== Proteome of wild-type Bacillus subtilis in exponential growth in LB at 37 °C (rows 1–362 of 2176) ==

Wild-type Bacillus subtilis was grown in LB medium at 37 °C and harvested in exponential phase, just before a heat shock. Whole-cell proteins were measured by label-free data-independent acquisition mass spectrometry. These cells are the unstressed reference for a heat-shock time course comparing wild type with a mutant lacking YmcA, part of the Y-complex that guides the endonuclease RNase Y.

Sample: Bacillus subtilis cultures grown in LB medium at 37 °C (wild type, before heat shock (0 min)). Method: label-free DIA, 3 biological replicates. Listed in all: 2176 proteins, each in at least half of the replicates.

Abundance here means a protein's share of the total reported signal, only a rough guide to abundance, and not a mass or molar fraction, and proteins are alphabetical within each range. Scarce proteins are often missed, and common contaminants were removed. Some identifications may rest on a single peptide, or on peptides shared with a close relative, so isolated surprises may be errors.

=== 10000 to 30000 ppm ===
fusA (Elongation factor G); pdhA (Pyruvate dehydrogenase E1 component subunit alpha); rplA (Large ribosomal subunit protein uL1); rplF (Large ribosomal subunit protein uL6); rplJ (Large ribosomal subunit protein uL10); rplK (Large ribosomal subunit protein uL11); rplQ (Large ribosomal subunit protein bL17); rplS (Large ribosomal subunit protein bL19); rpmA (Large ribosomal subunit protein bL27); rpsH (Small ribosomal subunit protein uS8); rpsJ (Small ribosomal subunit protein uS10); tuf (Elongation factor Tu); yugI (General stress protein 13).

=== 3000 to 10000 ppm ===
ackA (Acetate kinase); ahpC (Alkyl hydroperoxide reductase C); atpA (ATP synthase subunit alpha); atpD (ATP synthase subunit beta); cshA (DEAD-box ATP-dependent RNA helicase CshA); dnaK (Chaperone protein DnaK); eno (Enolase); frr (Ribosome-recycling factor); gapA (Glyceraldehyde-3-phosphate dehydrogenase 1); glnA (Glutamine synthetase); glpD (Aerobic glycerol-3-phosphate dehydrogenase); gndA (6-phosphogluconate dehydrogenase, NADP(+)-dependent, decarboxylating); groEL (Chaperonin GroEL); gtaB (UTP--glucose-1-phosphate uridylyltransferase); guaA (GMP synthase [glutamine-hydrolyzing]); guaB (Inosine-5'-monophosphate dehydrogenase); icd (Isocitrate dehydrogenase [NADP]); infB (Translation initiation factor IF-2); metK (S-adenosylmethionine synthase); pdhB (Pyruvate dehydrogenase E1 component subunit beta); pdhC (Dihydrolipoyllysine-residue acetyltransferase component of pyruvate dehydrogenase complex).
pdhD (Dihydrolipoyl dehydrogenase); pgk (Phosphoglycerate kinase); pta (Phosphate acetyltransferase); ptsG (PTS system glucose-specific EIICBA component); ptsI (Phosphoenolpyruvate-protein phosphotransferase); pyk (Pyruvate kinase); pyrG (CTP synthase); rplB (Large ribosomal subunit protein uL2); rplC (Large ribosomal subunit protein uL3); rplD (Large ribosomal subunit protein uL4); rplE (Large ribosomal subunit protein uL5); rplL (Large ribosomal subunit protein bL12); rplM (Large ribosomal subunit protein uL13); rplO (Large ribosomal subunit protein uL15); rplP (Large ribosomal subunit protein uL16); rplR (Large ribosomal subunit protein uL18); rplV (Large ribosomal subunit protein uL22); rplW (Large ribosomal subunit protein uL23); rpmC (Large ribosomal subunit protein uL29); rpmD (Large ribosomal subunit protein uL30); rpoA (DNA-directed RNA polymerase subunit alpha).
rpoB (DNA-directed RNA polymerase subunit beta); rpoC (DNA-directed RNA polymerase subunit beta'); rpsB (Small ribosomal subunit protein uS2); rpsC (Small ribosomal subunit protein uS3); rpsD (Small ribosomal subunit protein uS4); rpsE (Small ribosomal subunit protein uS5); rpsF (Small ribosomal subunit protein bS6); rpsG (Small ribosomal subunit protein uS7); rpsI (Small ribosomal subunit protein uS9); rpsM (Small ribosomal subunit protein uS13); rpsP (Small ribosomal subunit protein bS16); rpsQ (Small ribosomal subunit protein uS17); rpsS (Small ribosomal subunit protein uS19); rpsU (Small ribosomal subunit protein bS21); sufC (Vegetative protein 296); sufD (Iron-sulfur cluster assembly protein SufD); tig (Trigger factor); tsf (Elongation factor Ts); ylyA (Uncharacterized protein YlyA); yxkC (Uncharacterized protein YxkC).

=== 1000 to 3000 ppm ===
abrB (Transition state regulatory protein AbrB); accC1 (Biotin carboxylase 1); acpA (Acyl carrier protein); acsA (Acetyl-coenzyme A synthetase); ahpF (NADH dehydrogenase); ald (Alanine dehydrogenase); ansB (Aspartate ammonia-lyase); apt (Adenine phosphoribosyltransferase); argS (Arginine--tRNA ligase); asd (Aspartate-semialdehyde dehydrogenase); asnB (Asparagine synthetase [glutamine-hydrolyzing] 1); asnS (Asparagine--tRNA ligase); aspB (Aspartate aminotransferase); atpF (ATP synthase subunit b); bdhA ((R,R)-butanediol dehydrogenase); bglH (Aryl-phospho-beta-D-glucosidase BglH); bipA (Large ribosomal subunit assembly factor BipA); citZ (Citrate synthase 2); clpC (Negative regulator of genetic competence ClpC/MecB); clpP (ATP-dependent Clp protease proteolytic subunit); clpX (ATP-dependent Clp protease ATP-binding subunit ClpX); codY (Global transcriptional regulator CodY).
cspB (Cold shock protein CspB); dapH (2,3,4,5-tetrahydropyridine-2,6-dicarboxylate N-acetyltransferase); ddl (D-alanine--D-alanine ligase); deoC (Deoxyribose-phosphate aldolase); divIVA (Septum site-determining protein DivIVA); dltA (D-alanine--D-alanyl carrier protein ligase); dnaJ (Chaperone protein DnaJ); dnaN (Beta sliding clamp); efp (Elongation factor P); fabF (3-oxoacyl-[acyl-carrier-protein] synthase 2); fabG (3-oxoacyl-[acyl-carrier-protein] reductase FabG); fabHA (Beta-ketoacyl-[acyl-carrier-protein] synthase III 1); fbaA (Probable fructose-bisphosphate aldolase); ftsH (ATP-dependent zinc metalloprotease FtsH); ftsZ (Cell division protein FtsZ); fumC (Fumarate hydratase class II); fur (Ferric uptake regulation protein); gatA (Glutamyl-tRNA(Gln) amidotransferase subunit A); gatB (Aspartyl/glutamyl-tRNA(Asn/Gln) amidotransferase subunit B); glmS (Glutamine--fructose-6-phosphate aminotransferase [isomerizing]); glpK (Glycerol kinase); gltX (Glutamate--tRNA ligase).
glyA (Serine hydroxymethyltransferase); glyQ (Glycine--tRNA ligase alpha subunit); gntZ (6-phosphogluconate dehydrogenase, NAD(+)-dependent, decarboxylating); gpmI (2,3-bisphosphoglycerate-independent phosphoglycerate mutase); gpsA (Glycerol-3-phosphate dehydrogenase [NAD(P)+]); groES (Co-chaperonin GroES); hbs (DNA-binding protein HU 1); hemL (Glutamate-1-semialdehyde 2,1-aminomutase); hprT (Hypoxanthine-guanine phosphoribosyltransferase); hup2 (SPbeta prophage-derived DNA-binding protein HU 2); ileS (Isoleucine--tRNA ligase); infA (Translation initiation factor IF-1); infC (Translation initiation factor IF-3); iolH (Protein IolH); leuS (Leucine--tRNA ligase); lipA (Lipoyl synthase); lysS (Lysine--tRNA ligase); mbl (Cell shape-determining protein Mbl); mdh (Malate dehydrogenase); metQ (Methionine-binding lipoprotein MetQ); mreB (Cell shape-determining protein MreB); murAA (UDP-N-acetylglucosamine 1-carboxyvinyltransferase 1).
murC (UDP-N-acetylmuramate--L-alanine ligase); ndk (Nucleoside diphosphate kinase); nusA (Transcription termination/antitermination protein NusA); odhA (2-oxoglutarate dehydrogenase E1 component); odhB (Dihydrolipoyllysine-residue succinyltransferase component of 2-oxoglutarate dehydrogenase complex); pdxS (Pyridoxal 5'-phosphate synthase subunit PdxS); pgcA (Phosphoglucomutase); pgi (Glucose-6-phosphate isomerase); pnp (Polyribonucleotide nucleotidyltransferase); prfA (Peptide chain release factor 1); prs (Ribose-phosphate pyrophosphokinase); prsA (Foldase protein PrsA); purA (Adenylosuccinate synthetase); putC (1-pyrroline-5-carboxylate dehydrogenase 2); pyrH (Uridylate kinase); pyrR (Bifunctional protein PyrR); qoxA (Quinol oxidase subunit 2); qoxB (Quinol oxidase subunit 1); rbfA (Ribosome-binding factor A); rbsA (Ribose import ATP-binding protein RbsA); rbsB (Ribose import binding protein RbsB); rnjA (Ribonuclease J1).
rnjB (Ribonuclease J2); rocD (Ornithine aminotransferase); rplN (Large ribosomal subunit protein uL14); rplT (Large ribosomal subunit protein bL20); rplU (Large ribosomal subunit protein bL21); rplX (Large ribosomal subunit protein uL24); rpmB (Large ribosomal subunit protein bL28); rpsK (Small ribosomal subunit protein uS11); rpsN1 (Small ribosomal subunit protein uS14B); rpsO (Small ribosomal subunit protein uS15); secA (Protein translocase subunit SecA); speE (Polyamine aminopropyltransferase); spo0M (Sporulation-control protein spo0M); sucC (Succinate--CoA ligase [ADP-forming] subunit beta); sufB (Iron-sulfur cluster assembly protein SufB); tagD (Glycerol-3-phosphate cytidylyltransferase); tal (Transaldolase); thrS (Threonine--tRNA ligase 1); tkt (Transketolase); tpiA (Triosephosphate isomerase); trxB (Thioredoxin reductase); upp (Uracil phosphoribosyltransferase).
valS (Valine--tRNA ligase); wapI (Immunity protein WapI); yabR (Uncharacterized protein YabR); yccF (Uncharacterized protein YccF); yjlD (NADH dehydrogenase-like protein YjlD); ykaA (UPF0111 protein YkaA); ykpA (Uncharacterized ABC transporter ATP-binding protein YkpA); yoxD (Uncharacterized oxidoreductase YoxD); ypfD (Small ribosomal subunit protein bS1 homolog); yumC (Ferredoxin--NADP reductase 2); yvgN (Glyoxal reductase); yxeB (Iron(3+)-hydroxamate-binding protein YxeB); zwf (Glucose-6-phosphate 1-dehydrogenase).

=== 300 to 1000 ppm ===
abh (Putative transition state regulator Abh); accA (Acetyl-coenzyme A carboxylase carboxyl transferase subunit alpha); accD (Acetyl-coenzyme A carboxylase carboxyl transferase subunit beta); alaS (Alanine--tRNA ligase); ansA (L-asparaginase 1); aroA (Protein AroA(G)); aroC (Chorismate synthase); artP (Arginine-binding extracellular protein ArtP); aspS (Aspartate--tRNA(Asp/Asn) ligase); atpG (ATP synthase gamma chain); atpH (ATP synthase subunit delta); azoR1 (FMN-dependent NADH:quinone oxidoreductase 1); bfmBAB (2-oxoisovalerate dehydrogenase subunit beta); bfmBB (Lipoamide acyltransferase component of branched-chain alpha-keto acid dehydrogenase complex); ccpA (Catabolite control protein A); chdC (Coproheme decarboxylase); citB (Aconitate hydratase A); clpY (ATP-dependent protease ATPase subunit ClpY); cmk (Cytidylate kinase); cysK (Cysteine synthase); cysS (Cysteine--tRNA ligase); dacA (D-alanyl-D-alanine carboxypeptidase DacA).
dapA (4-hydroxy-tetrahydrodipicolinate synthase); dapG (Aspartokinase 1); defB (Peptide deformylase 2); degU (Transcriptional regulatory protein DegU); dhaS (Putative aldehyde dehydrogenase DhaS); drm (Phosphopentomutase); efeM (Iron uptake system component EfeM); engB (Probable GTP-binding protein EngB); fabD (Malonyl CoA-acyl carrier protein transacylase); fabI (Enoyl-[acyl-carrier-protein] reductase [NADH] FabI); fliY (Flagellar motor switch phosphatase FliY); floA (Flotillin-like protein FloA); fmt (Methionyl-tRNA formyltransferase); folB (Dihydroneopterin aldolase); folD (Bifunctional protein FolD); folE (GTP cyclohydrolase 1); fruA (PTS system fructose-specific EIIABC component); galE (UDP-glucose 4-epimerase); gatC (Glutamyl-tRNA(Gln) amidotransferase subunit C); glmM (Phosphoglucosamine mutase); glmU (Bifunctional protein GlmU); gltT (Proton/sodium-glutamate symport protein).
glyS (Glycine--tRNA ligase beta subunit); gmk (Guanylate kinase); greA (Transcription elongation factor GreA); gsaB (Glutamate-1-semialdehyde 2,1-aminomutase 2); gudB (Cryptic catabolic NAD-specific glutamate dehydrogenase GudB); gyrA (DNA gyrase subunit A); hag (Flagellin); hemB (Delta-aminolevulinic acid dehydratase); hisS (Histidine--tRNA ligase); iolS (Aldo-keto reductase IolS); ispG (4-hydroxy-3-methylbut-2-en-1-yl diphosphate synthase (flavodoxin)); katA (Vegetative catalase); lepA (Elongation factor 4); lutA (Lactate utilization protein A); lutB (Lactate utilization protein B); lutC (Lactate utilization protein C); manP (PTS system mannose-specific EIIBCA component); menB (1,4-dihydroxy-2-naphthoyl-CoA synthase); metG (Methionine--tRNA ligase); minD (Septum site-determining protein MinD); misCA (Membrane protein insertase MisCA); mleA (NAD-dependent malic enzyme 1).
mnmG (tRNA uridine 5-carboxymethylaminomethyl modification enzyme MnmG); moeA (Molybdopterin molybdenumtransferase); mtaB (Threonylcarbamoyladenosine tRNA methylthiotransferase MtaB); mtnN (5'-methylthioadenosine/S-adenosylhomocysteine nucleosidase); murB (UDP-N-acetylenolpyruvoylglucosamine reductase); murD (UDP-N-acetylmuramoylalanine--D-glutamate ligase); murF (UDP-N-acetylmuramoyl-tripeptide--D-alanyl-D-alanine ligase); murG (UDP-N-acetylglucosamine--N-acetylmuramyl-(pentapeptide) pyrophosphoryl-undecaprenol N-acetylglucosamine transferase); nadE (NH(3)-dependent NAD(+) synthetase); nrdE (Ribonucleoside-diphosphate reductase subunit alpha); nusG (Transcription termination/antitermination protein NusG); obg (GTPase Obg); oppA (Oligopeptide-binding protein OppA); opuAA (Glycine betaine transport ATP-binding protein OpuAA); pbuG (Guanine/hypoxanthine permease PbuG); pepF (Oligopeptidase PepF); pfkA (ATP-dependent 6-phosphofructokinase); pgl (6-phosphogluconolactonase); pheS (Phenylalanine--tRNA ligase alpha subunit); pheT (Phenylalanine--tRNA ligase beta subunit); ponA (Penicillin-binding protein 1A/1B); ppaC (Manganese-dependent inorganic pyrophosphatase).
proS (Proline--tRNA ligase); ptsH (Phosphocarrier protein HPr); punA (Purine nucleoside phosphorylase 1); purB (Adenylosuccinate lyase); pyc (Pyruvate carboxylase); recA (Protein RecA); resD (Transcriptional regulatory protein ResD); rho (Transcription termination factor Rho); ribH (6,7-dimethyl-8-ribityllumazine synthase); rimP (Ribosome maturation factor RimP); rny (Ribonuclease Y); rocA (1-pyrroline-5-carboxylate dehydrogenase); rph (Ribonuclease PH); rplI (Large ribosomal subunit protein bL9); rpmE (Large ribosomal subunit protein bL31); rpoY (DNA-directed RNA polymerase subunit epsilon); rpsL (Small ribosomal subunit protein uS12); rqcP (RQC P-site tRNA stabilizing factor); rsbV (Anti-sigma-B factor antagonist); rsbW (Serine-protein kinase RsbW); rsfS (Ribosomal silencing factor RsfS); salA (Iron-sulfur cluster carrier protein).
sdaAA (Probable L-serine dehydratase, alpha chain); sdhA (Succinate dehydrogenase flavoprotein subunit); sdhB (Succinate dehydrogenase iron-sulfur subunit); serA (D-3-phosphoglycerate dehydrogenase); serS (Serine--tRNA ligase); sigA (RNA polymerase sigma factor SigA); sipS (Signal peptidase I S); srfAA (Surfactin synthase subunit 1); srfAB (Surfactin synthase subunit 2); sucD (Succinate--CoA ligase [ADP-forming] subunit alpha); sul (Dihydropteroate synthase); sunI (Sublancin immunity protein SunI); tcyA (L-cystine-binding protein TcyA); tpx (Thiol peroxidase); treA (Trehalose-6-phosphate hydrolase); treP (PTS system trehalose-specific EIIBC component); trhO (tRNA uridine(34) hydroxylase); trhP1 (tRNA hydroxylation protein P1); trhP2 (tRNA hydroxylation protein P2); trpS (Tryptophan--tRNA ligase); tyrS1 (Tyrosine--tRNA ligase 1); udk (Uridine kinase).
wapA (tRNA nuclease WapA); yceC (Stress response protein SCP2); yceH (Uncharacterized protein YceH); ychF (Ribosome-binding ATPase YchF); yclQ (Petrobactin-binding protein YclQ); ydjF (Phage shock protein A homolog); yeeI (Probable transcriptional regulatory protein YeeI); yfhC (Putative NAD(P)H nitroreductase YfhC); yfiY (Probable siderophore-binding lipoprotein YfiY); yfkO (Putative NAD(P)H nitroreductase YfkO); yfmC (Fe(3+)-citrate-binding protein YfmC); ygaF (Peroxiredoxin Bcp); yhaH (Uncharacterized membrane protein YhaH); yhfK (Uncharacterized sugar epimerase YhfK); ykuJ (Uncharacterized protein YkuJ); ylxR (Uncharacterized protein YlxR); yneF (UPF0154 protein YneF); yodJ (Putative carboxypeptidase YodJ); yokF (SPbeta prophage-derived endonuclease YokF); yorD (SPbeta prophage-derived stress response protein SCP1); ypgR (Uncharacterized protein YpgR); yqaP (Uncharacterized protein YqaP).
yqeY (Uncharacterized protein YqeY); yqhL (Uncharacterized protein YqhL); yqiT (Leucine dehydrogenase); ytpR (Putative tRNA-binding protein YtpR); ytsJ (Bifunctional malic/malolactic enzyme); yugG (Uncharacterized HTH-type transcriptional regulator YugG); yugJ (Probable NADH-dependent butanol dehydrogenase 1); yugK (Probable NADH-dependent butanol dehydrogenase 2); yvyD (Ribosome hibernation promotion factor); ywhD (Uncharacterized protein YwhD).

Translation dominates the most abundant proteins: elongation factors Tu, G and Ts, ribosome-recycling factor, trigger factor and many small and large ribosomal subunit proteins, as expected for fast-growing cells. All four components of the pyruvate dehydrogenase complex also rank near the top, alongside glycolytic and central metabolic enzymes such as phosphoglycerate kinase and phosphate acetyltransferase.